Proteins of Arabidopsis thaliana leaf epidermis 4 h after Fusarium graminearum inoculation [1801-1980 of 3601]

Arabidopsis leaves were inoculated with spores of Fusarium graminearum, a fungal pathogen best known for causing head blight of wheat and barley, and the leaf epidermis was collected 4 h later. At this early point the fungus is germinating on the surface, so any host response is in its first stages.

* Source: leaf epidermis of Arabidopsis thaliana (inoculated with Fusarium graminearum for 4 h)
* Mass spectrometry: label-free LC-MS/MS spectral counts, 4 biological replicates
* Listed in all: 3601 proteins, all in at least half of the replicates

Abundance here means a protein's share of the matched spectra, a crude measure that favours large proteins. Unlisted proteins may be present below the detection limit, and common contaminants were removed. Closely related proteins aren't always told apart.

* PFK4 – ATP-dependent 6-phosphofructokinase 4, chloroplastic [Q9FKG3] [0.014%]
* At4g27585 – SPFH/Band 7/PHB domain-containing membrane-associated protein family [AT4G27585] [0.014%]
* At3g62530 – ARM repeat superfamily protein [AT3G62530] [0.014%]
* SEC13A – Protein transport protein SEC13 homolog A [Q9SRI1] [0.014%]
* At3g57890 – Tubulin binding cofactor C domain-containing protein [AT3G57890] [0.014%]
* At5g19440 – NAD(P)-binding Rossmann-fold superfamily protein [AT5G19440] [0.014%]
* CJD1 – Protein CHLOROPLAST J-LIKE DOMAIN 1, chloroplastic [Q93WG3] [0.014%]
* CPK9 – Calcium-dependent protein kinase 9 [Q38868] [0.014%]
* SAC7 – Phosphoinositide phosphatase SAC7 [Q9C5G5] [0.014%]
* CDKA-1 – Cyclin-dependent kinase A-1 [P24100] [0.014%]
* RKL1 – Probable inactive receptor kinase At1g48480 [Q9LP77] [0.014%]
* P4H2 – Prolyl 4-hydroxylase 2 [F4JAU3] [0.014%]
* LGALDH – L-galactose dehydrogenase [O81884] [0.014%]
* At3g20790 – NAD(P)-binding Rossmann-fold superfamily protein [AT3G20790] [0.014%]
* RPL7C – Large ribosomal subunit protein uL30x [P60039] [0.014%]
* VPS26A – Vacuolar protein sorting-associated protein 26A [Q9FJD0] [0.014%]
* CESA3 – Cellulose synthase A catalytic subunit 3 [UDP-forming] [Q941L0] [0.014%]
* CYC1-2 – Cytochrome c1 2, heme protein, mitochondrial [Q9FKS5] [0.014%]
* PIFI – Protein POST-ILLUMINATION CHLOROPHYLL FLUORESCENCE INCREASE, chloroplastic [Q9LVZ5] [0.014%]
* UBP6 – Ubiquitin carboxyl-terminal hydrolase 6 [Q949Y0] [0.014%]
* LOX6 – Lipoxygenase 6, chloroplastic [Q9CAG3] [0.014%]
* DEK3 – DEK domain-containing chromatin-associated protein 3 [Q9SUA1] [0.014%]
* VPS32.2 – Vacuolar protein sorting-associated protein 32 homolog 2 [Q9SZE4] [0.014%, detected in 3 of 4]
* At3g47110 – Putative receptor-like protein kinase At3g47110 [Q9SD62] [0.014%]
* At2g05830 – Methylthioribose-1-phosphate isomerase [Q9ZUG4] [0.014%]
* ECR – Very-long-chain enoyl-CoA reductase [Q9M2U2] [0.014%]
* COG7 – Conserved oligomeric Golgi complex subunit 7 [Q9FGN0] [0.014%]
* HPAT1 – Hydroxyproline O-arabinosyltransferase 1 [Q8W4E6] [0.014%]
* At5g22620 – Probable 2-carboxy-D-arabinitol-1-phosphatase [Q9FNJ9] [0.014%]
* At2g20050/At2g20040 – Protein phosphatase 2C and cyclic nucleotide-binding/kinase domain-containing protein [Q9SL76] [0.014%]
* At5g57460 – unknown protein [AT5G57460] [0.014%]
* ACH2 – Acyl-CoA hydrolase 2 [F4HU51] [0.014%]
* GRXS12 – Monothiol glutaredoxin-S12, chloroplastic [Q8LBS4] [0.014%]
* INVE – Alkaline/neutral invertase E, chloroplastic [Q9FK88] [0.014%]
* RABA4B – Ras-related protein RABA4b [Q9SMQ6] [0.014%]
* RPS9 – Small ribosomal subunit protein uS9c [Q9XJ27] [0.014%]
* GGT3 – Glutathione hydrolase 3 [Q9M0G0] [0.014%]
* PAL2 – Phenylalanine ammonia-lyase 2 [P45724] [0.014%]
* At5g44320 – Eukaryotic translation initiation factor 3 subunit 7 (eIF-3) [AT5G44320] [0.014%, detected in 3 of 4]
* COB – Protein COBRA [Q94KT8] [0.014%]
* CYC1-1 – Cytochrome c1 1, heme protein, mitochondrial [Q9LK29] [0.013%]
* TUBA1 – Tubulin alpha-1 chain [P11139] [0.013%]
* NCA1 – Protein NCA1 [Q9M2V1] [0.012%]
* CLPR4 – ATP-dependent Clp protease proteolytic subunit-related protein 4, chloroplastic [Q8LB10] [0.012%]
* VDAC4 – Mitochondrial outer membrane protein porin 4 [Q9FKM2] [0.012%]
* SS1 – Starch synthase 1, chloroplastic/amyloplastic [Q9FNF2] [0.012%]
* At2g44050 – 6,7-dimethyl-8-ribityllumazine synthase, chloroplastic [O80575] [0.012%]
* At1g75220 – Sugar transporter ERD6-like 6 [Q9FRL3] [0.012%]
* At4g28706 – pfkB-like carbohydrate kinase family protein [AT4G28706] [0.012%]
* SAD2 – Importin beta-like SAD2 [F4IRR2] [0.012%]
* PHB2 – Prohibitin-2, mitochondrial [Q9ZNT7] [0.012%]
* BASS2 – Sodium/pyruvate cotransporter BASS2, chloroplastic [Q1EBV7] [0.012%]
* RPS3AB – Small ribosomal subunit protein eS1y [Q42262] [0.012%]
* SLY1 – SEC1 family transport protein SLY1 [Q9SL48] [0.012%]
* DJ1E – DJ-1 protein homolog E [Q9ZV19] [0.012%]
* SBT1.8 – Subtilisin-like protease SBT1.8 [Q9ZUF6] [0.012%]
* RAD23C – Ubiquitin receptor RAD23c [Q84L31] [0.012%]
* RD19A – Cysteine protease RD19A [P43296] [0.012%]
* LSF1 – Phosphoglucan phosphatase LSF1, chloroplastic [F4J117] [0.012%]
* TENA_E – Bifunctional TENA-E protein [Q9ASY9] [0.012%]
* ABCG32 – ABC transporter G family member 32 [O81016] [0.012%]
* TRS130 – Trafficking protein particle complex II-specific subunit 130 homolog [F4K0C4] [0.012%]
* SFR2 – Galactolipid galactosyltransferase SFR2, chloroplastic [Q93Y07] [0.012%]
* BON2 – Protein BONZAI 2 [Q5S1W2] [0.012%]
* SEC15B – Exocyst complex component SEC15B [F4JHH5] [0.012%]
* At1g27090 – glycine-rich protein [AT1G27090] [0.012%]
* At1g07440 – Tropinone reductase homolog At1g07440 [P0DKI3] [0.012%]
* PAH2 – Phosphatidate phosphatase PAH2 [Q9FMN2] [0.012%]
* ICDH – Peroxisomal isocitrate dehydrogenase [NADP] [Q9SLK0] [0.012%]
* CYP84A1 – Cytochrome P450 84A1 [Q42600] [0.012%]
* PA200 – Proteasome activator subunit 4 [F4JC97] [0.012%]
* At3g51890 – Clathrin light chain 3 [F4J5M9] [0.012%]
* HSP70-16 – Heat shock 70 kDa protein 16 [Q9SAB1] [0.012%]
* At4g29490 – Metallopeptidase M24 family protein [AT4G29490] [0.012%]
* LHCB4.3 – Chlorophyll a-b binding protein CP29.3, chloroplastic [Q9S7W1] [0.012%]
* CCR1 – Cinnamoyl-CoA reductase 1 [Q9S9N9] [0.012%]
* HIR2 – Hypersensitive-induced response protein 2 [Q9CAR7] [0.012%]
* At5g07830 – Heparanase-like protein 1 [Q9FF10] [0.012%]
* UPL3 – E3 ubiquitin-protein ligase UPL3 [Q6WWW4] [0.012%]
* At5g53620 – unknown protein [AT5G53620] [0.012%]
* NQR – NADPH:quinone oxidoreductase [Q9LK88] [0.012%]
* TATB – Sec-independent protein translocase protein TATB, chloroplastic [Q9XH75] [0.012%]
* At4g02340 – alpha/beta-Hydrolases superfamily protein [AT4G02340] [0.012%]
* CLPR2 – ATP-dependent Clp protease proteolytic subunit-related protein 2, chloroplastic [Q9XJ36] [0.012%]
* CYP97C1 – Carotene epsilon-monooxygenase, chloroplastic [Q6TBX7] [0.012%]
* FMOGS-OX2 – Flavin-containing monooxygenase FMO GS-OX2 [Q94K43] [0.012%]
* PUX5 – Plant UBX domain-containing protein 5 [Q7Y175] [0.012%]
* UGT72B3 – UDP-glycosyltransferase 72B3 [Q9LNI1] [0.012%]
* At1g73390 – Endosomal targeting BRO1-like domain-containing protein [AT1G73390] [0.012%]
* CPN60B3 – Chaperonin 60 subunit beta 3, chloroplastic [C0Z361] [0.012%]
* RFS6 – Probable galactinol--sucrose galactosyltransferase 6 [Q8RX87] [0.012%]
* At4g10300 – RmlC-like cupins superfamily protein [AT4G10300] [0.012%]
* At2g25830 – Probable transcriptional regulatory protein At2g25830 [O82314] [0.012%]
* GOS12 – Golgi SNAP receptor complex member 1-2 [O22151] [0.012%]
* TMN1 – Transmembrane 9 superfamily member 1 [Q940G0] [0.012%]
* STT3A – Dolichyl-diphosphooligosaccharide--protein glycosyltransferase subunit STT3A [Q93ZY3] [0.012%]
* At3g17930 – unknown protein [AT3G17930] [0.012%]
* ATX1 – Copper transport protein ATX1 [Q94BT9] [0.012%]
* At4g20440 – small nuclear ribonucleoprotein associated protein B [AT4G20440] [0.012%]
* At2g40730 – Protein kinase family protein with ARM repeat domain [AT2G40730] [0.012%]
* OEP163 – Outer envelope pore protein 16-3, chloroplastic/mitochondrial [O48528] [0.012%]
* PVA12 – Vesicle-associated protein 1-2 [Q9SHC8] [0.012%]
* At5g52970 – Thylakoid lumenal 15.0 kDa protein 2, chloroplastic [Q9LVV5] [0.012%]
* HSP90-4 – Heat shock protein 90-4 [O03986] [0.012%, detected in 3 of 4]
* At1g73110 – P-loop containing nucleoside triphosphate hydrolases superfamily protein [AT1G73110] [0.012%]
* MDAR3 – Monodehydroascorbate reductase 3 [Q9SR59] [0.012%]
* ETFA – Electron transfer flavoprotein subunit alpha, mitochondrial [Q9C6I6] [0.012%]
* RPL10AA – Large ribosomal subunit protein uL1z [Q8VZB9] [0.012%]
* SPPA – Serine protease SPPA, chloroplastic [Q9C9C0] [0.012%]
* At3g19950 – E3 ubiquitin-protein ligase RING1-like [Q8LPN7] [0.012%]
* RABA1B – Ras-related protein RABA1b [Q39222] [0.012%, detected in 3 of 4]
* SRP-54C – Signal recognition particle subunit SRP54 3 [P49967] [0.012%]
* STN8 – Serine/threonine-protein kinase STN8, chloroplastic [Q9LZV4] [0.012%]
* NATA1 – L-ornithine N5-acetyltransferase NATA1 [Q9ZV05] [0.012%]
* MPK6 – Mitogen-activated protein kinase 6 [Q39026] [0.012%, detected in 3 of 4]
* DRP2A – Dynamin-2A [Q9SE83] [0.012%]
* At1g80480 – plastid transcriptionally active 17 [AT1G80480] [0.012%]
* ITPK1 – Inositol-tetrakisphosphate 1-kinase 1 [Q9SBA5] [0.012%]
* SRC2 – Protein SRC2 homolog [O04023] [0.012%]
* KTI4 – Kunitz trypsin inhibitor 4 [Q8RXD5] [0.012%, detected in 3 of 4]
* HAT – Zinc finger BED domain-containing protein DAYSLEEPER [Q9M2N5] [0.012%]
* SAG13 – Senescence-associated protein 13 [Q9ZW18] [0.012%, detected in 3 of 4]
* PIP – Proline iminopeptidase [P93732] [0.012%]
* PUB1 – Probable ubiquitin conjugation factor E4 [Q9LF41] [0.012%]
* At1g09490 – NAD(P)-binding Rossmann-fold superfamily protein [AT1G09490] [0.012%]
* RPL13AD – Large ribosomal subunit protein uL13w [Q9FKC0] [0.012%]
* JMJ30 – Lysine-specific demethylase JMJ30 [Q8RWR1] [0.012%]
* At3g24190 – Protein kinase superfamily protein [AT3G24190] [0.012%]
* ORP3C – Oxysterol-binding protein-related protein 3C [Q93Y40] [0.012%]
* At3g30841 – Cofactor-independent phosphoglycerate mutase [AT3G30841] [0.012%, detected in 3 of 4]
* NSP5 – Thiohydroximate-O-sulfate sulfur/sulfate-lyase (nitrile-forming) NSP5 [Q93XW5] [0.012%]
* At3g02770 – Putative 4-hydroxy-4-methyl-2-oxoglutarate aldolase 1 [Q9M8R9] [0.012%]
* At3g15090 – GroES-like zinc-binding alcohol dehydrogenase family protein [AT3G15090] [0.012%]
* AHA11 – ATPase 11, plasma membrane-type [Q9LV11] [0.012%]
* FTSZ1 – Cell division protein FtsZ homolog 1, chloroplastic [Q42545] [0.012%]
* EXL4 – Protein EXORDIUM-like 4 [Q9FY71] [0.012%, detected in 3 of 4]
* At1g06840 – Probable LRR receptor-like serine/threonine-protein kinase At1g06840 [C0LGD7] [0.012%]
* At1g66680 – S-adenosyl-L-methionine-dependent methyltransferases superfamily protein [AT1G66680] [0.012%]
* CARK1 – Receptor-like cytoplasmic kinase 1 [Q9LUT0] [0.012%]
* LAP3 – Leucine aminopeptidase 3, chloroplastic [Q8RX72] [0.012%]
* QCR9 – Cytochrome b-c1 complex subunit 9, mitochondrial [Q9LXJ2] [0.012%]
* At1g64760 – Glucan endo-1,3-beta-glucosidase 8 [Q6NKW9] [0.012%]
* CSLG3 – Cellulose synthase-like protein G3 [Q0WVN5] [0.012%]
* WEB1 – Protein WEAK CHLOROPLAST MOVEMENT UNDER BLUE LIGHT 1 [O48724] [0.012%]
* RLP26 – Receptor like protein 26 [O49328] [0.012%]
* GER3 – Germin-like protein subfamily 3 member 3 [P94072] [0.012%]
* ABCI6 – ABC transporter I family member 6, chloroplastic [Q9CAF5] [0.012%, detected in 3 of 4]
* RGLG4 – E3 ubiquitin-protein ligase RGLG4 [Q9SAL0] [0.012%]
* CRK8 – Cysteine-rich receptor-like protein kinase 8 [O65468] [0.012%, detected in 3 of 4]
* At2g04690 – Pyridoxamine 5'-phosphate oxidase family protein [AT2G04690] [0.012%]
* At4g18930 – Cyclic phosphodiesterase [O04147] [0.012%]
* NUDT14 – Nudix hydrolase 14, chloroplastic [Q9SZ63] [0.012%]
* ADF2 – Actin-depolymerizing factor 2 [Q39251] [0.012%]
* PRF3 – Profilin-3 [Q9FE63] [0.012%]
* At4g02725 – unknown protein [AT4G02725] [0.012%]
* CSP3 – Cold shock domain-containing protein 3 [Q94C69] [0.012%]
* AIG2A – Protein AIG2 A [P54121] [0.012%]
* NIFS1 – Cysteine desulfurase, mitochondrial [O49543] [0.012%]
* MTN1 – 5'-methylthioadenosine nucleosidase [Q9T0I8] [0.012%]
* ALB3 – Inner membrane protein ALBINO3, chloroplastic [Q8LBP4] [0.012%]
* CP29A – 29 kDa ribonucleoprotein, chloroplastic [Q43349] [0.012%]
* CYP71B6 – Cytochrome P450 71B6 [O65787] [0.012%]
* AP2M – AP-2 complex subunit mu [O23140] [0.012%]
* MAP2B – Methionine aminopeptidase 2B [Q56Y85] [0.012%]
* At1g22510 – RING/U-box protein with domain of unknown function (DUF 1232) [AT1G22510] [0.012%]
* At5g45170 – Haloacid dehalogenase-like hydrolase (HAD) superfamily protein [AT5G45170] [0.012%]
* RPN9A – 26S proteasome non-ATPase regulatory subunit 13 homolog A [Q8RWF0] [0.012%]
* PNSL2 – Photosynthetic NDH subunit of lumenal location 2, chloroplastic [Q9XI73] [0.012%]
* LPA1 – Protein LOW PSII ACCUMULATION 1, chloroplastic [Q9SRY4] [0.012%]
* At1g42960 – expressed protein localized to the inner membrane of the chloroplast. [AT1G42960] [0.012%]
* ndhK – NAD(P)H-quinone oxidoreductase subunit K, chloroplastic [P56756] [0.012%]
* VPS18 – Vacuolar sorting protein 18 [F4IDS7] [0.012%, detected in 3 of 4]
* At1g21065 – unknown protein [AT1G21065] [0.012%]
* At5g64460 – Phosphoglycerate mutase-like protein 1 [Q9FGF0] [0.012%]
* RPL27AB – Large ribosomal subunit protein uL15y [Q9LR33] [0.012%]
* RAF1.1 – Rubisco accumulation factor 1.1, chloroplastic [Q9LKR8] [0.012%]
* HRD3A – ERAD-associated E3 ubiquitin-protein ligase component HRD3A [Q9LM25] [0.012%]
* CML35 – Probable calcium-binding protein CML35 [P30188] [0.012%]
* RLP54 – Receptor-like protein 54 [F4KHA2] [0.012%]
* RPS27B – Small ribosomal subunit protein eS27y [Q9M2F1] [0.012%]